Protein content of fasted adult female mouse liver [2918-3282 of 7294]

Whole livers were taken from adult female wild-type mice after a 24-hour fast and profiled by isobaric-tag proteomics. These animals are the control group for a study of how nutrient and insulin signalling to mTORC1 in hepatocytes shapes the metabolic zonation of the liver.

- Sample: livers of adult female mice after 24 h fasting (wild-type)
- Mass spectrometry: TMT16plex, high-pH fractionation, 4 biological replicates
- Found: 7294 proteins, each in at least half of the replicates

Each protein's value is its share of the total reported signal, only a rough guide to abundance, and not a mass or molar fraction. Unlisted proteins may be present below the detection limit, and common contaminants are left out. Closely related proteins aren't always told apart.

| gene | protein | abundance (ppm) |
| --- | --- | --- |
| Irak4 | Interleukin-1 receptor-associated kinase 4 | 79 |
| Ubr3 | E3 ubiquitin-protein ligase UBR3 | 79 |
| Gmppa | Mannose-1-phosphate guanylyltransferase regulatory subunit alpha | 79 |
| Mbnl1 | Muscleblind like splicing regulator 1 | 79 |
| Ptprk | Receptor-type tyrosine-protein phosphatase kappa | 79 |
| Rps21 | Small ribosomal subunit protein eS21 | 79 |
| Gmpr2 | GMP reductase 2 | 79 |
| Cyp7b1 | Cytochrome P450 7B1 | 79 |
| Cisd3 | CDGSH iron-sulfur domain-containing protein 3, mitochondrial | 79 |
| Lpcat3 | Lysophospholipid acyltransferase 5 | 79 |
| Sphk2 | Sphingosine kinase 2 | 79 |
| Psmg3 | Proteasome assembly chaperone 3 | 79 |
| Carm1 | Histone-arginine methyltransferase CARM1 | 79 |
| Fyb1 | FYN-binding protein 1 | 79 |
| Spcs1 | Signal peptidase complex subunit 1 | 79 |
| Safb2 | Scaffold attachment factor B2 | 79 |
| Ppm1k | Protein phosphatase Mn(2+)-dependent 1K | 79 |
| Dock9 | Dedicator of cytokinesis protein 9 | 79 |
| Isg15 | Ubiquitin-like protein ISG15 | 79 |
| Bltp3b | Bridge-like lipid transfer protein family member 3B | 79 |
| Mgam | Sucrase-isomaltase, intestinal | 79 |
| Naa35 | N-alpha-acetyltransferase 35, NatC auxiliary subunit | 79 |
| Sdhc | Succinate dehydrogenase cytochrome b560 subunit, mitochondrial | 79 |
| Rbm28 | RNA-binding protein 28 | 79 |
| Fam98b | Protein FAM98B | 78 |
| Inpp5d | Phosphatidylinositol 3,4,5-trisphosphate 5-phosphatase 1 | 78 |
| Tm9sf1 | Transmembrane 9 superfamily member 1 | 78 |
| Ints7 | Integrator complex subunit 7 | 78 |
| Vnn3 | Vascular non-inflammatory molecule 3 | 78 |
| Tlcd4 | TLC domain-containing protein 4 | 78 |
| Ppp6c | Serine/threonine-protein phosphatase 6 catalytic subunit | 78 |
| Ap2s1 | AP-2 complex subunit sigma | 78 |
| Mib1 | E3 ubiquitin-protein ligase MIB1 | 78 |
| Cdk5 | Cyclin-dependent kinase 5 | 78 |
| Pck2 | Phosphoenolpyruvate carboxykinase [GTP], mitochondrial | 78 |
| Dcakd | Dephospho-CoA kinase domain-containing protein | 78 |
| mt-Nd2 | NADH-ubiquinone oxidoreductase chain 2 | 78 |
| Mrto4 | mRNA turnover protein 4 homolog | 78 |
| Ptcd2 | Pentatricopeptide repeat-containing protein 2, mitochondrial | 78 |
| Sdr42e1 | Short-chain dehydrogenase/reductase family 42E member 1 | 78 |
| Clcc1 | Chloride channel CLIC-like protein 1 | 78 |
| Otud4 | OTU domain-containing protein 4 | 78 |
| Akr1b7 | Aldo-keto reductase family 1 member B7 | 78 |
| Isyna1 | Inositol-3-phosphate synthase 1 | 78 |
| Paip1 | Polyadenylate-binding protein-interacting protein 1 | 78 |
| Rin3 | Ras and Rab interactor 3 | 78 |
| Opa3 | Optic atrophy 3 protein homolog | 77 |
| Arih1 | E3 ubiquitin-protein ligase ARIH1 | 77 |
| Osgep | tRNA N6-adenosine threonylcarbamoyltransferase | 77 |
| Ctsl | Procathepsin L | 77 |
| Pgap1 | GPI inositol-deacylase | 77 |
| Abi1 | Abl interactor 1 | 77 |
| Sik3 | Serine/threonine-protein kinase SIK3 | 77 |
| Nudt16 | U8 snoRNA-decapping enzyme | 77 |
| Ndufs5 | NADH dehydrogenase [ubiquinone] iron-sulfur protein 5 | 77 |
| Ctsz | Cathepsin Z | 77 |
| Eif3k | Eukaryotic translation initiation factor 3 subunit K | 77 |
| Pex13 | Peroxisomal membrane protein PEX13 | 77 |
| Use1 | Vesicle transport protein USE1 | 77 |
| Uap1 | UDP-N-acetylhexosamine pyrophosphorylase | 77 |
| Rragc | Ras-related GTP-binding protein C | 77 |
| Cpeb2 | Cytoplasmic polyadenylation element-binding protein 2 | 77 |
| Galns | N-acetylgalactosamine-6-sulfatase | 77 |
| Rps5 | Small ribosomal subunit protein uS7 | 77 |
| Focad | Focadhesin | 77 |
| Nid2 | Nidogen-2 | 77 |
| Ythdf3 | YTH domain-containing family protein 3 | 77 |
| Itgb3 | Integrin beta-3 | 77 |
| Fam98c | Family with sequence similarity 98, member C | 77 |
| G6pc1 | Glucose-6-phosphatase catalytic subunit 1 | 76 |
| Gtpbp1 | GTP-binding protein 1 | 76 |
| Pard3 | Partitioning defective 3 homolog | 76 |
| Ndufa11 | NADH dehydrogenase [ubiquinone] 1 alpha subcomplex subunit 11 | 76 |
| Lancl2 | LanC-like protein 2 | 76 |
| Tmem126a | Transmembrane protein 126A | 76 |
| Cr1l | Complement component receptor 1-like protein | 76 |
| Uba5 | Ubiquitin-like modifier-activating enzyme 5 | 76 |
| Nup35 | Nucleoporin NUP35 | 76 |
| Phka1 | Phosphorylase b kinase regulatory subunit alpha, skeletal muscle isoform | 76 |
| Siae | Sialate O-acetylesterase | 76 |
| Cstf1 | Cleavage stimulation factor subunit 1 | 76 |
| Cers2 | Ceramide synthase 2 | 76 |
| Eif2b3 | Translation initiation factor eIF2B subunit gamma | 76 |
| Ctps1 | CTP synthase 1 | 76 |
| Acyp1 | Acylphosphatase-1 | 76 |
| Tubb6 | Tubulin beta-6 chain | 76 |
| Lcat | Phosphatidylcholine-sterol acyltransferase | 76 |
| Cpn1 | Carboxypeptidase N catalytic chain | 76 |
| Dtd2 | D-aminoacyl-tRNA deacylase 2 | 76 |
| Mtco1 | Cytochrome c oxidase subunit 1 | 76 |
| Cwf19l1 | CWF19-like protein 1 | 76 |
| Prkca | Protein kinase C | 76 |
| Parn | Poly(A)-specific ribonuclease PARN | 76 |
| Mrpl22 | Large ribosomal subunit protein uL22m | 76 |
| Cog1 | Conserved oligomeric Golgi complex subunit 1 | 76 |
| Snrnp40 | U5 small nuclear ribonucleoprotein 40 kDa protein | 76 |
| Itsn2 | Intersectin-2 | 76 |
| Dhodh | Dihydroorotate dehydrogenase (quinone), mitochondrial | 75 |
| Atpaf2 | ATP synthase mitochondrial F1 complex assembly factor 2 | 75 |
| Emc2 | ER membrane protein complex subunit 2 | 75 |
| Pspc1 | Paraspeckle component 1 | 75 |
| Napg | Gamma-soluble NSF attachment protein | 75 |
| Rmc1 | Regulator of MON1-CCZ1 complex | 75 |
| Evi5 | Ecotropic viral integration site 5 | 75 |
| Cryzl1 | Quinone oxidoreductase-like protein 1 | 75 |
| Nfxl1 | Nuclear transcription factor, X-box binding-like 1 | 75 |
| Mrpl41 | Large ribosomal subunit protein mL41 | 75 |
| Rpl18 | Large ribosomal subunit protein eL18 | 75 |
| Phpt1 | 14 kDa phosphohistidine phosphatase | 75 |
| Akap8 | A-kinase anchor protein 8 | 75 |
| Rps8 | Small ribosomal subunit protein eS8 | 75 |
| Atg5 | Autophagy protein 5 | 75 |
| Cog3 | Conserved oligomeric Golgi complex subunit 3 | 75 |
| Mrpl4 | Large ribosomal subunit protein uL4m | 75 |
| Abcg5 | ATP-binding cassette sub-family G member 5 | 75 |
| Prkab1 | 5'-AMP-activated protein kinase subunit beta-1 | 75 |
| Ddhd2 | Triacylglycerol hydrolase DDHD2 | 75 |
| Rab12 | Ras-related protein Rab-12 | 74 |
| Gmfb | Glia maturation factor beta | 74 |
| Kif1c | Kinesin-like protein KIF1C | 74 |
| Ppwd1 | Peptidylprolyl isomerase domain and WD repeat-containing protein 1 | 74 |
| Rnaset2b/Rnaset2a | Ribonuclease T2-B | 74 |
| Ighv1-26 | Ig heavy chain V region AC38 205.12 | 74 |
| Wdr36 | WD repeat domain 36 | 74 |
| Pik3r4 | Phosphoinositide 3-kinase regulatory subunit 4 | 74 |
| Ptpn1 | Tyrosine-protein phosphatase non-receptor type 1 | 74 |
| Abhd12 | Lysophosphatidylserine lipase ABHD12 | 74 |
| Eloc | Elongin-C | 74 |
| Ciapin1 | Anamorsin | 74 |
| Sap18 | Histone deacetylase complex subunit SAP18 | 74 |
| Cog2 | Conserved oligomeric Golgi complex subunit 2 | 74 |
| Atp9b | Probable phospholipid-transporting ATPase IIB | 74 |
| Arglu1 | Arginine and glutamate-rich protein 1 | 74 |
| Xab2 | Pre-mRNA-splicing factor SYF1 | 74 |
| Vps16 | Vacuolar protein sorting-associated protein 16 homolog | 74 |
| Prkaca | cAMP-dependent protein kinase catalytic subunit alpha | 74 |
| Nt5c | 5'(3')-deoxyribonucleotidase, cytosolic type | 74 |
| Epb41l5 | Band 4.1-like protein 5 | 74 |
| Asgr2 | Asialoglycoprotein receptor 2 | 74 |
| Cstf3 | Cleavage stimulation factor subunit 3 | 74 |
| Zc3h14 | Zinc finger CCCH domain-containing protein 14 | 74 |
| Aup1 | Lipid droplet-regulating VLDL assembly factor AUP1 | 74 |
| Plod1 | Procollagen-lysine,2-oxoglutarate 5-dioxygenase 1 | 74 |
| Ptprd | Receptor-type tyrosine-protein phosphatase delta | 74 |
| Rpap3 | RNA polymerase II-associated protein 3 | 74 |
| Isca2 | Iron-sulfur cluster assembly 2 homolog, mitochondrial | 73 |
| Rab35 | Ras-related protein Rab-35 | 73 |
| Ndufaf3 | NADH dehydrogenase [ubiquinone] 1 alpha subcomplex assembly factor 3 | 73 |
| Hspa14 | Heat shock 70 kDa protein 14 | 73 |
| Ndrg1 | Protein NDRG1 | 73 |
| Pum1 | Pumilio homolog 1 | 73 |
| Mtss1 | Protein MTSS 1 | 73 |
| Shroom2 | Protein Shroom2 | 73 |
| Mapk3 | Mitogen-activated protein kinase 3 | 73 |
| Cyrib | CYFIP-related Rac1 interactor B | 73 |
| Mink1 | Misshapen-like kinase 1 | 73 |
| Prkacb | cAMP-dependent protein kinase catalytic subunit beta | 73 |
| Fmr1 | Fragile X messenger ribonucleoprotein 1 | 73 |
| Eif2b1 | Translation initiation factor eIF2B subunit alpha | 73 |
| Stk24 | Serine/threonine-protein kinase 24 | 73 |
| Faf1 | FAS-associated factor 1 | 73 |
| Cyp4f15 | Cytochrome P450 CYP4F15 | 73 |
| Eml3 | Echinoderm microtubule-associated protein-like 3 | 73 |
| Gbp9 | Guanylate-binding protein 9 | 73 |
| Fryl | FRY like transcription coactivator | 73 |
| Dpf2 | Zinc finger protein ubi-d4 | 73 |
| Mcc | Mutated in colorectal cancers | 73 |
| Ociad2 | OCIA domain-containing protein 2 | 73 |
| Rbm17 | Splicing factor 45 | 73 |
| Arhgap12 | Rho GTPase-activating protein 12 | 73 |
| Nop2 | 28S rRNA (cytosine-C(5))-methyltransferase | 73 |
| Wdr26 | WD repeat-containing protein 26 | 72 |
| Lamp1 | Lysosome-associated membrane glycoprotein 1 | 72 |
| Q9CYS6 | Uncharacterized protein C2orf72 homolog | 72 |
| Fn3krp | Ketosamine-3-kinase | 72 |
| Cherp | Calcium homeostasis endoplasmic reticulum protein | 72 |
| Tbc1d24 | TBC1 domain family member 24 | 72 |
| Cybb | NADPH oxidase 2 | 72 |
| Ppp1cb | Serine/threonine-protein phosphatase PP1-beta catalytic subunit | 72 |
| Rad23a | UV excision repair protein RAD23 homolog A | 72 |
| Triobp | TRIO and F-actin-binding protein | 72 |
| Aqr | RNA helicase aquarius | 72 |
| Mdp1 | Magnesium-dependent phosphatase 1 | 72 |
| Fam107b | Protein FAM107B | 72 |
| Trim14 | Tripartite motif-containing protein 14 | 72 |
| Wars2 | Tryptophan--tRNA ligase, mitochondrial | 72 |
| Sdsl | Serine dehydratase-like | 72 |
| Atg2a | Autophagy-related protein 2 homolog A | 72 |
| Rbm27 | RNA-binding protein 27 | 72 |
| Dguok | Deoxyguanosine kinase, mitochondrial | 72 |
| Ubr1 | E3 ubiquitin-protein ligase UBR1 | 72 |
| Rbm22 | Pre-mRNA-splicing factor RBM22 | 72 |
| Nup54 | Nuclear pore complex protein Nup54 | 72 |
| Bnip1 | Vesicle transport protein SEC20 | 71 |
| Exosc7 | Exosome complex exonuclease RRP42 | 71 |
| Txnrd3 | Thioredoxin reductase 3 | 71 |
| Aars2 | Alanine--tRNA ligase, mitochondrial | 71 |
| Mrpl16 | Large ribosomal subunit protein uL16m | 71 |
| Pithd1 | PITH domain-containing protein 1 | 71 |
| Clec4g | C-type lectin domain family 4 member G | 71 |
| Zfyve16 | Zinc finger FYVE domain-containing protein 16 | 71 |
| Rpl37a | Large ribosomal subunit protein eL43 | 71 |
| Gmds | GDP-mannose 4,6 dehydratase | 71 |
| Dhrs7l | Dehydrogenase/reductase 7 like 1 | 71 |
| Gtf2f1 | General transcription factor IIF subunit 1 | 71 |
| Hcls1 | Hematopoietic lineage cell-specific protein | 71 |
| Bnip3 | BCL2/adenovirus E1B 19 kDa protein-interacting protein 3 | 71 |
| Commd4 | COMM domain-containing protein 4 | 71 |
| Gga1 | ADP-ribosylation factor-binding protein GGA1 | 71 |
| Habp4 | Intracellular hyaluronan-binding protein 4 | 71 |
| Ccdc12 | Coiled-coil domain-containing protein 12 | 71 |
| Polr2e | DNA-directed RNA polymerases I, II, and III subunit RPABC1 | 71 |
| Swap70 | Switch-associated protein 70 | 71 |
| Lifr | Leukemia inhibitory factor receptor | 71 |
| Ighv6-3 | Ig heavy chain V-III region ABE-47N | 71 |
| Dcn | Decorin | 71 |
| Ndufs4 | NADH dehydrogenase [ubiquinone] iron-sulfur protein 4, mitochondrial | 71 |
| Arsb | Arylsulfatase B | 71 |
| Bco2 | Carotenoid-cleaving dioxygenase, mitochondrial | 71 |
| Sec61b | Protein transport protein Sec61 subunit beta | 71 |
| Aip | AH receptor-interacting protein | 71 |
| Nudt9 | ADP-ribose pyrophosphatase, mitochondrial | 71 |
| Mrpl45 | Large ribosomal subunit protein mL45 | 71 |
| Wdfy1 | WD repeat and FYVE domain-containing protein 1 | 71 |
| Msh2 | DNA mismatch repair protein Msh2 | 71 |
| Asrgl1 | Isoaspartyl peptidase/L-asparaginase | 70 |
| Snx18 | Sorting nexin-18 | 70 |
| Clec4f | C-type lectin domain family 4 member F | 70 |
| Kpna6 | Importin subunit alpha-7 | 70 |
| Mfap1b/Mfap1a | Microfibrillar-associated protein 1B | 70 |
| Shank3 | SH3 and multiple ankyrin repeat domains protein 3 | 70 |
| Mapkapk2 | MAP kinase-activated protein kinase 2 | 70 |
| Snx7 | Sorting nexin-7 | 70 |
| Hectd3 | E3 ubiquitin-protein ligase HECTD3 | 70 |
| Pawr | PRKC apoptosis WT1 regulator protein | 70 |
| Fars2 | Phenylalanine--tRNA ligase, mitochondrial | 70 |
| Pcnp | PEST proteolytic signal-containing nuclear protein | 70 |
| Lmf1 | Lipase maturation factor 1 | 70 |
| Gid8 | Glucose-induced degradation protein 8 homolog | 70 |
| Nup88 | Nuclear pore complex protein Nup88 | 70 |
| Creg1 | Protein CREG1 | 70 |
| Ccz1 | Vacuolar fusion protein CCZ1 homolog | 70 |
| Rabgap1l | Rab GTPase-activating protein 1-like | 70 |
| Tigar | Fructose-2,6-bisphosphatase TIGAR | 70 |
| Adck1 | AarF domain-containing protein kinase 1 | 70 |
| Zfyve19 | Abscission/NoCut checkpoint regulator | 70 |
| Slirp | SRA stem-loop-interacting RNA-binding protein, mitochondrial | 70 |
| Smap2 | Stromal membrane-associated protein 2 | 70 |
| Syk | Tyrosine-protein kinase SYK | 70 |
| Nptn | Neuroplastin | 70 |
| Atpaf1 | ATP synthase mitochondrial F1 complex assembly factor 1 | 70 |
| Renbp | N-acylglucosamine 2-epimerase | 70 |
| Sumo3 | Small ubiquitin-related modifier 3 | 70 |
| Gar1 | H/ACA ribonucleoprotein complex subunit 1 | 70 |
| Stx7 | Syntaxin-7 | 70 |
| Rab24 | Ras-related protein Rab-24 | 70 |
| Taco1 | Translational activator of cytochrome c oxidase 1 | 70 |
| Pld4 | 5'-3' exonuclease PLD4 | 69 |
| Gabpa | GA-binding protein alpha chain | 69 |
| Anapc1 | Anaphase-promoting complex subunit 1 | 69 |
| Tgtp1/Tgtp2 | T-cell-specific guanine nucleotide triphosphate-binding protein 1 | 69 |
| Wdr12 | Ribosome biogenesis protein WDR12 | 69 |
| Sf3a2 | Splicing factor 3A subunit 2 | 69 |
| Ibtk | Inhibitor of Bruton tyrosine kinase | 69 |
| Prp4k | Serine/threonine-protein kinase PRP4 homolog | 69 |
| Hao2 | 2-Hydroxyacid oxidase 2 | 69 |
| Mup20 | Major urinary protein 20 | 69 |
| Dapk1 | Death-associated protein kinase 1 | 69 |
| Git1 | ARF GTPase-activating protein GIT1 | 69 |
| QNG1 | Queuosine 5'-phosphate N-glycosylase/hydrolase | 69 |
| Raver1 | Ribonucleoprotein PTB-binding 1 | 69 |
| Ubac2 | Ubiquitin-associated domain-containing protein 2 | 69 |
| Fscn1 | Fascin | 69 |
| Q91Z58 | Uncharacterized protein C6orf132 homolog | 69 |
| Aak1 | AP2-associated protein kinase 1 | 69 |
| Tubb1 | Tubulin beta-1 chain | 69 |
| Hmox1 | Heme oxygenase 1 | 69 |
| Arhgef2 | Rho guanine nucleotide exchange factor 2 | 69 |
| Gbp3 | Guanylate-binding protein 3 | 69 |
| Atp6v1d | V-type proton ATPase subunit D | 69 |
| Nfu1 | NFU1 iron-sulfur cluster scaffold homolog, mitochondrial | 69 |
| Serhl | Serine hydrolase-like protein | 69 |
| Mlkl | Mixed lineage kinase domain-like protein | 69 |
| Dip2c | Dip2c protein | 69 |
| Mtif3 | Translation initiation factor IF-3, mitochondrial | 69 |
| Gatm | Glycine amidinotransferase, mitochondrial | 68 |
| Dync1li2 | Cytoplasmic dynein 1 light intermediate chain 2 | 68 |
| Nifk | MKI67 FHA domain-interacting nucleolar phosphoprotein | 68 |
| Parl | Presenilin-associated rhomboid-like protein, mitochondrial | 68 |
| Ado | 2-aminoethanethiol dioxygenase | 68 |
| Tollip | Toll-interacting protein | 68 |
| Rrp1 | Ribosomal RNA processing protein 1 homolog A | 68 |
| S100a8 | Protein S100-A8 | 68 |
| Mrpl15 | Large ribosomal subunit protein uL15m | 68 |
| Tars3 | Threonine--tRNA ligase 2, cytoplasmic | 68 |
| Slc12a7 | Solute carrier family 12 member 7 | 68 |
| Bzw2 | eIF5-mimic protein 1 | 68 |
| Klhdc4 | Kelch domain-containing protein 4 | 68 |
| Timm9 | Mitochondrial import inner membrane translocase subunit Tim9 | 68 |
| Abcg8 | ATP-binding cassette sub-family G member 8 | 68 |
| Ints4 | Integrator complex subunit 4 | 68 |
| Itch | E3 ubiquitin-protein ligase Itchy | 68 |
| Hpn | Serine protease hepsin | 68 |
| Vps52 | Vacuolar protein sorting-associated protein 52 homolog | 68 |
| Mtnd5 | NADH-ubiquinone oxidoreductase chain 5 | 68 |
| Nhlrc3 | NHL repeat-containing protein 3 | 68 |
| Rhpn2 | Rhophilin-2 | 68 |
| Ncoa5 | Nuclear receptor coactivator 5 | 68 |
| Fn3k | Fructosamine-3-kinase | 68 |
| Reep3 | Receptor expression-enhancing protein 3 | 68 |
| Emc10 | ER membrane protein complex subunit 10 | 68 |
| Hnf4a | Hepatocyte nuclear factor 4-alpha | 68 |
| Septin4 | Septin-4 | 68 |
| Fau | Ubiquitin-like FUBI-ribosomal protein eS30 fusion protein | 68 |
| Nudt4 | Diphosphoinositol polyphosphate phosphohydrolase 2 | 68 |
| Arhgef10l | Rho guanine nucleotide exchange factor 10-like protein | 68 |
| Gatad2a | Transcriptional repressor p66 alpha | 68 |
| Mycbp | c-Myc-binding protein | 68 |
| Rab17 | Ras-related protein Rab-17 | 68 |
| Snx3 | Sorting nexin-3 | 67 |
| Gdap2 | Ganglioside-induced differentiation-associated protein 2 | 67 |
| Gabarapl1 | Gamma-aminobutyric acid receptor-associated protein-like 1 | 67 |
| Cnot10 | CCR4-NOT transcription complex subunit 10 | 67 |
| Msr1 | Macrophage scavenger receptor types I and II | 67 |
| Sqstm1 | Sequestosome-1 | 67 |
| Rela | Transcription factor p65 | 67 |
| Rcc1l | RCC1-like G exchanging factor-like protein | 67 |
| Mtmr1 | Phosphatidylinositol-3-phosphate phosphatase MTMR1 | 67 |
| Cda | Cytidine deaminase | 67 |
| Selenof | Selenoprotein F | 67 |
| Tubb5 | Tubulin beta-5 chain | 67 |
| Alg2 | Alpha-1,3/1,6-mannosyltransferase ALG2 | 67 |
| Nedd4l | E3 ubiquitin-protein ligase NEDD4-like | 67 |
| Basp1 | Brain acid soluble protein 1 | 67 |
| Adprh | ADP-ribosylhydrolase ARH1 | 67 |
| Ppm1f | Protein phosphatase 1F | 67 |
| Slc67a1 | Solute carrier family 22 member 18 | 67 |
| Slc29a1 | Equilibrative nucleoside transporter 1 | 67 |
| Macroh2a2 | Core histone macro-H2A.2 | 67 |
| Brox | BRO1 domain-containing protein BROX | 67 |
| Pars2 | Probable proline--tRNA ligase, mitochondrial | 67 |
| Cd5l | CD5 antigen-like | 67 |
| Tmem205 | Transmembrane protein 205 | 67 |
| Ate1 | Arginyl-tRNA--protein transferase 1 | 67 |
| Chac2 | Putative glutathione-specific gamma-glutamylcyclotransferase 2 | 67 |
| Utp14a | U3 small nucleolar RNA-associated protein 14 homolog A | 67 |
| Vps33b | Vacuolar protein sorting-associated protein 33B | 67 |
| Nucks1 | Nuclear ubiquitous casein and cyclin-dependent kinase substrate 1 | 67 |
| Ndst1 | Bifunctional heparan sulfate N-deacetylase/N-sulfotransferase 1 | 67 |
| Clic1 | Chloride intracellular channel protein 1 | 67 |
| Zc3h18 | Zinc finger CCCH domain-containing protein 18 | 67 |
| Serpina1b | Alpha-1-antitrypsin 1-2 | 67 |
| Mrpl49 | Large ribosomal subunit protein mL49 | 66 |
| Dennd4a | DENN domain containing 4A | 66 |
| Inpp5a | Inositol polyphosphate-5-phosphatase A | 66 |
| Arpc5 | Actin-related protein 2/3 complex subunit 5 | 66 |
| Mvk | Mevalonate kinase | 66 |
| Pex14 | Peroxisomal membrane protein PEX14 | 66 |
| Kif2a | Kinesin-like protein KIF2A | 66 |
| Cog6 | Conserved oligomeric Golgi complex subunit 6 | 66 |
| Rdh10 | Retinol dehydrogenase 10 | 66 |
| Polrmt | DNA-directed RNA polymerase, mitochondrial | 66 |
| Smarcd2 | SWI/SNF-related matrix-associated actin-dependent regulator of chromatin subfamily D member 2 | 66 |
| Tacc2 | Transforming, acidic coiled-coil containing protein 2 | 66 |
| Cpne1 | Copine-1 | 66 |